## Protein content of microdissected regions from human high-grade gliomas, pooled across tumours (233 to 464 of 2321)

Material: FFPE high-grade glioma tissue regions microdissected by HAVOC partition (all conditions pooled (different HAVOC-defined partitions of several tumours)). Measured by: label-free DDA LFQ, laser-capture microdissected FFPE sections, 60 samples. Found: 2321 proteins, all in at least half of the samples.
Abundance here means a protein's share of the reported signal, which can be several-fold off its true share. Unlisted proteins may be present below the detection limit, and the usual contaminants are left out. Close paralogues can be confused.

RPS4X (Small ribosomal subunit protein eS4, X isoform): 0.054%; PRKCA (Protein kinase C alpha type): 0.054%; IPO5 (Importin-5): 0.054%; HMGB1 (High mobility group protein B1): 0.054%; GDI2 (Rab GDP dissociation inhibitor beta): 0.054%; SRP14 (Signal recognition particle 14 kDa protein): 0.054%; RAB7A (Ras-related protein Rab-7a): 0.054%; MDH1 (Malate dehydrogenase, cytoplasmic): 0.054%; CRMP1 (Dihydropyrimidinase-related protein 1): 0.053%; CSDE1 (Cold shock domain-containing protein E1): 0.053%; RNH1 (Ribonuclease inhibitor): 0.053%; YWHAB (14-3-3 protein beta/alpha): 0.053%; FAT3 (Protocadherin Fat 3): 0.053%; DDAH1 (N(G),N(G)-dimethylarginine dimethylaminohydrolase 1): 0.053%; CLTC (Clathrin heavy chain 1): 0.052%; STXBP1 (Syntaxin-binding protein 1): 0.052%; MAP4 (Microtubule-associated protein 4): 0.052%; SNRPD3 (Small nuclear ribonucleoprotein Sm D3): 0.052%.
RPL13 (Large ribosomal subunit protein eL13): 0.052%; HNRNPL (Heterogeneous nuclear ribonucleoprotein L): 0.052%; PHB1 (Prohibitin 1): 0.052%; PHB2 (Prohibitin-2): 0.051%; THY1 (Thy-1 membrane glycoprotein): 0.051%; CCT2 (T-complex protein 1 subunit beta): 0.05%; NPEPPS (Puromycin-sensitive aminopeptidase): 0.05%; AQP4 (Aquaporin-4): 0.05%; CAMK2D (Calcium/calmodulin-dependent protein kinase type II subunit delta): 0.049%; CDC42 (Cell division control protein 42 homolog): 0.049%; RPL18 (Large ribosomal subunit protein eL18): 0.049%; PGAM1 (Phosphoglycerate mutase 1): 0.049%; RPS9 (Small ribosomal subunit protein uS4): 0.049%; NCAM1 (Neural cell adhesion molecule 1): 0.049%; SERPINA3 (Alpha-1-antichymotrypsin): 0.049%; ATP1B1 (Sodium/potassium-transporting ATPase subunit beta-1): 0.049%; TRIM28 (Transcription intermediary factor 1-beta): 0.048%; SLC25A3 (Solute carrier family 25 member 3): 0.048%.
PGRMC1 (Membrane-associated progesterone receptor component 1): 0.048%; CS (Citrate synthase, mitochondrial): 0.048%; ACAT1 (Acetyl-CoA acetyltransferase, mitochondrial): 0.048%; RPS5 (Small ribosomal subunit protein uS7): 0.047%; FGB (Fibrinogen beta chain): 0.047%; CBR3 (Carbonyl reductase [NADPH] 3): 0.047%; HNRNPA3 (Heterogeneous nuclear ribonucleoprotein A3): 0.047%; RPLP2 (Large ribosomal subunit protein P2): 0.047%; SF3B3 (Splicing factor 3B subunit 3): 0.047%; EIF5A/EIF5AL1 (Eukaryotic translation initiation factor 5A-1): 0.047%; NCALD (Neurocalcin-delta): 0.046%; TTN (Titin): 0.046%; PSAP (Prosaposin): 0.046%; SUB1 (Activated RNA polymerase II transcriptional coactivator p15): 0.046%; CAPZA2 (F-actin-capping protein subunit alpha-2): 0.046%; RPL31 (Large ribosomal subunit protein eL31): 0.046%; APRT (Adenine phosphoribosyltransferase): 0.046%; RAC1/RAC2 (Ras-related C3 botulinum toxin substrate 1): 0.046%.
ACO2 (Aconitate hydratase, mitochondrial): 0.046%; RPS8 (Small ribosomal subunit protein eS8): 0.046%; CTSD (Cathepsin D): 0.046%; CD44 (CD44 antigen): 0.046%; NONO (Non-POU domain-containing octamer-binding protein): 0.046%; MYH9 (Myosin-9): 0.046%; KHSRP (Far upstream element-binding protein 2): 0.045%; RPS25 (Small ribosomal subunit protein eS25): 0.045%; DYNC1H1 (Cytoplasmic dynein 1 heavy chain 1): 0.045%; PPP2R1A (Serine/threonine-protein phosphatase 2A 65 kDa regulatory subunit A alpha isoform): 0.045%; TPM4 (Tropomyosin alpha-4 chain): 0.045%; FUS (RNA-binding protein FUS): 0.044%; MYL12A/MYL12B (Myosin regulatory light chain 12A): 0.044%; NPM1 (Nucleophosmin): 0.044%; PTPRZ1 (Receptor-type tyrosine-protein phosphatase zeta): 0.044%; RPS12 (Small ribosomal subunit protein eS12): 0.044%; DLD (Dihydrolipoyl dehydrogenase, mitochondrial): 0.044%; IQGAP1 (Ras GTPase-activating-like protein IQGAP1): 0.044%.
H1-0 (Histone H1.0): 0.044%; S100B (Protein S100-B): 0.044%; ARPC4 (Actin-related protein 2/3 complex subunit 4): 0.044%; BCAN (Brevican core protein): 0.044%; RPS4Y1 (Small ribosomal subunit protein eS4, Y isoform 1): 0.043%; CAMK2A (Calcium/calmodulin-dependent protein kinase type II subunit alpha): 0.043%; SH3BGRL (Adapter SH3BGRL): 0.043%; MAP2 (Microtubule-associated protein 2): 0.043%; RPL23 (Large ribosomal subunit protein uL14): 0.043%; FN1 (Fibronectin): 0.043%; ALDH9A1 (4-trimethylaminobutyraldehyde dehydrogenase): 0.043%; RPLP0/RPLP0P6 (Large ribosomal subunit protein uL10): 0.043%; CYB5R3 (NADH-cytochrome b5 reductase 3): 0.043%; RPL11 (Large ribosomal subunit protein uL5): 0.043%; TPPP (Tubulin polymerization-promoting protein): 0.042%; MAOB (Amine oxidase [flavin-containing] B): 0.042%; NEFL (Neurofilament light polypeptide): 0.042%; RPL22 (Large ribosomal subunit protein eL22): 0.042%.
CYCS (Cytochrome c): 0.042%; LAMC1 (Laminin subunit gamma-1): 0.042%; PRDX3 (Thioredoxin-dependent peroxide reductase, mitochondrial): 0.042%; RAN (GTP-binding nuclear protein Ran): 0.042%; IGLC3/IGLC2/IGLC1/… (Immunoglobulin lambda constant 3): 0.042%; CCT4 (T-complex protein 1 subunit delta): 0.042%; RPLP1 (Large ribosomal subunit protein P1): 0.041%; RPS23 (Small ribosomal subunit protein uS12): 0.041%; PPP2CA/PPP2CB (Serine/threonine-protein phosphatase 2A catalytic subunit alpha isoform): 0.041%; CAP1 (Adenylyl cyclase-associated protein 1): 0.041%; AP2A1 (AP-2 complex subunit alpha-1): 0.041%; PARP1 (Poly [ADP-ribose] polymerase 1): 0.041%; PAFAH1B2 (Platelet-activating factor acetylhydrolase IB subunit alpha2): 0.041%; MCM3 (DNA replication licensing factor MCM3): 0.04%; FGA (Fibrinogen alpha chain): 0.04%; EEF1G (Elongation factor 1-gamma): 0.04%; IGKV3-20 (Immunoglobulin kappa variable 3-20): 0.04%; CCT8 (T-complex protein 1 subunit theta): 0.039%.
PAICS (Bifunctional phosphoribosylaminoimidazole carboxylase/phosphoribosylaminoimidazole succinocarboxamide synthetase): 0.039%; BSG (Basigin): 0.039%; RAB6A (Ras-related protein Rab-6A): 0.039%; GOT2 (Aspartate aminotransferase, mitochondrial): 0.039%; FIS1 (Mitochondrial fission 1 protein): 0.039%; RACK1 (Small ribosomal subunit protein RACK1): 0.039%; MYH10 (Myosin-10): 0.039%; PSAT1 (Phosphoserine aminotransferase): 0.039%; ATP5F1C (ATP synthase F(1) complex subunit gamma, mitochondrial): 0.039%; MTPN (Myotrophin): 0.038%; LASP1 (LIM and SH3 domain protein 1): 0.038%; EEF1D (Elongation factor 1-delta): 0.038%; PDXK (Pyridoxal kinase): 0.038%; HSPA14 (Heat shock 70 kDa protein 14): 0.038%; IGHA1 (Immunoglobulin heavy constant alpha 1): 0.038%; CCT7 (T-complex protein 1 subunit eta): 0.038%; INA (Alpha-internexin): 0.038%; RPL7A (Large ribosomal subunit protein eL8): 0.038%.
CSRP1 (Cysteine and glycine-rich protein 1): 0.038%; SRSF1 (Serine/arginine-rich splicing factor 1): 0.038%; BDH2 (Dehydrogenase/reductase SDR family member 6): 0.038%; ACTC1/ACTG2/ACTA1/… (Actin, alpha cardiac muscle 1): 0.038%; DYNLRB1/DYNLRB2 (Dynein light chain roadblock-type 1): 0.037%; P4HB (Protein disulfide-isomerase): 0.037%; RPL24 (Large ribosomal subunit protein eL24): 0.037%; ALDH7A1 (Alpha-aminoadipic semialdehyde dehydrogenase): 0.037%; ATP1A1 (Sodium/potassium-transporting ATPase subunit alpha-1): 0.037%; SLC25A6 (ADP/ATP translocase 3): 0.037%; HPX (Hemopexin): 0.037%; RPN1 (Dolichyl-diphosphooligosaccharide--protein glycosyltransferase subunit 1): 0.037%; CCT5 (T-complex protein 1 subunit epsilon): 0.037%; TLN1 (Talin-1): 0.037%; UBXN1 (UBX domain-containing protein 1): 0.037%; XRCC5 (X-ray repair cross-complementing protein 5): 0.037%; WDR36 (WD repeat-containing protein 36): 0.036%; SERPINB6 (Serpin B6): 0.036%.
HNRNPA0 (Heterogeneous nuclear ribonucleoprotein A0): 0.036%; ATP6V1A (V-type proton ATPase catalytic subunit A): 0.036%; ABAT (4-aminobutyrate aminotransferase, mitochondrial): 0.036%; ALDH2 (Aldehyde dehydrogenase, mitochondrial): 0.036%; SNRPB/SNRPN (Small nuclear ribonucleoprotein-associated proteins B and B'): 0.036%; GLUL (Glutamine synthetase): 0.036%; RPL27A (Large ribosomal subunit protein uL15): 0.036%; TFRC (Transferrin receptor protein 1): 0.036%; SEC61G (Protein transport protein Sec61 subunit gamma): 0.036%; VAMP2 (Vesicle-associated membrane protein 2): 0.035%; RPS3A (Small ribosomal subunit protein eS1): 0.035%; SEPTIN9 (Septin-9): 0.035%; A2M (Alpha-2-macroglobulin): 0.035%; GNAZ (Guanine nucleotide-binding protein G(z) subunit alpha): 0.035%; ALDH6A1 (Methylmalonate-semialdehyde/malonate-semialdehyde dehydrogenase [acylating], mitochondrial): 0.035%; AK1 (Adenylate kinase isoenzyme 1): 0.035%; ALDH4A1 (Delta-1-pyrroline-5-carboxylate dehydrogenase, mitochondrial): 0.035%; SRSF10 (Serine/arginine-rich splicing factor 10): 0.035%.
GNAS (Guanine nucleotide-binding protein G(s) subunit alpha isoforms XLas): 0.035%; DSTN (Destrin): 0.035%; HK1 (Hexokinase-1): 0.034%; PABPC1 (Polyadenylate-binding protein 1): 0.034%; PCBP1 (Poly(rC)-binding protein 1): 0.034%; RPS15A (Small ribosomal subunit protein uS8): 0.034%; PPP2R2A (Serine/threonine-protein phosphatase 2A 55 kDa regulatory subunit B alpha isoform): 0.034%; AKR1B1 (Aldo-keto reductase family 1 member B1): 0.034%; RPS17 (Small ribosomal subunit protein eS17): 0.034%; PPP3CA (Protein phosphatase 3 catalytic subunit alpha): 0.034%; TCP1 (T-complex protein 1 subunit alpha): 0.034%; HP (Haptoglobin): 0.034%; HSPA4 (Heat shock 70 kDa protein 4): 0.034%; VDAC1 (Non-selective voltage-gated ion channel VDAC1): 0.034%; LGALS3BP (Galectin-3-binding protein): 0.034%; ATP5PO (ATP synthase peripheral stalk subunit OSCP, mitochondrial): 0.034%; GMFB (Glia maturation factor beta): 0.034%; MYO6 (Unconventional myosin-VI): 0.034%.
DNM1 (Dynamin-1): 0.034%; RPL26/RPL26L1 (Large ribosomal subunit protein uL24): 0.033%; APPL1 (DCC-interacting protein 13-alpha): 0.033%; ERH (Enhancer of rudimentary homolog): 0.033%; RDX (Radixin): 0.033%; RPS14 (Small ribosomal subunit protein uS11): 0.033%; UBE2V2 (Ubiquitin-conjugating enzyme E2 variant 2): 0.033%; PTMA (Prothymosin alpha): 0.033%; RPS6 (Small ribosomal subunit protein eS6): 0.033%; PCBP2 (Poly(rC)-binding protein 2): 0.033%; HNRNPDL (Heterogeneous nuclear ribonucleoprotein D-like): 0.033%; RANBP1 (Ran-specific GTPase-activating protein): 0.033%; VCAN (Versican core protein): 0.032%; NDRG2 (Protein NDRG2): 0.032%; SORBS1 (Sorbin and SH3 domain-containing protein 1): 0.032%; BLVRB (Flavin reductase (NADPH)): 0.032%; GNAQ (Guanine nucleotide-binding protein G(q) subunit alpha): 0.032%; CRIP2 (Cysteine-rich protein 2): 0.032%.
NAMPT (Nicotinamide phosphoribosyltransferase): 0.032%; FGG (Fibrinogen gamma chain): 0.031%; SEPTIN8 (Septin-8): 0.031%; APOA1 (Apolipoprotein A-I): 0.031%; RPL12 (Large ribosomal subunit protein uL11): 0.031%; RPS13 (Small ribosomal subunit protein uS15): 0.031%; ILF2 (Interleukin enhancer-binding factor 2): 0.031%; ALDH5A1 (Succinate-semialdehyde dehydrogenase, mitochondrial): 0.031%; RALY (RNA-binding protein Raly): 0.031%; CCT6A (T-complex protein 1 subunit zeta): 0.031%; LSAMP (Limbic system-associated membrane protein): 0.031%; U2AF2 (Splicing factor U2AF 65 kDa subunit): 0.031%; HNRNPAB (Heterogeneous nuclear ribonucleoprotein A/B): 0.031%; PSMF1 (Proteasome inhibitor PI31 subunit): 0.031%; SLC4A1 (Band 3 anion transport protein): 0.031%; SRSF2 (Serine/arginine-rich splicing factor 2): 0.031%; CCT3 (T-complex protein 1 subunit gamma): 0.03%; CAPZB (F-actin-capping protein subunit beta): 0.03%.
SRSF6 (Serine/arginine-rich splicing factor 6): 0.03%; TALDO1 (Transaldolase): 0.03%; MAT2A (S-adenosylmethionine synthase isoform type-2): 0.03%; AP2M1 (AP-2 complex subunit mu): 0.03%; SCFD1 (Sec1 family domain-containing protein 1): 0.03%; ESD (S-formylglutathione hydrolase): 0.03%; GOT1 (Aspartate aminotransferase, cytoplasmic): 0.03%; PYGL (Glycogen phosphorylase, liver form): 0.029%; IDH1 (Isocitrate dehydrogenase [NADP] cytoplasmic): 0.029%; COTL1 (Coactosin-like protein): 0.029%; ILF3 (Interleukin enhancer-binding factor 3): 0.029%; SSR4 (Translocon-associated protein subunit delta): 0.029%; STIP1 (Stress-induced-phosphoprotein 1): 0.029%; SNAP25 (Synaptosomal-associated protein 25): 0.029%; FLNC (Filamin-C): 0.029%; HLA-A (HLA class I histocompatibility antigen, A alpha chain): 0.029%.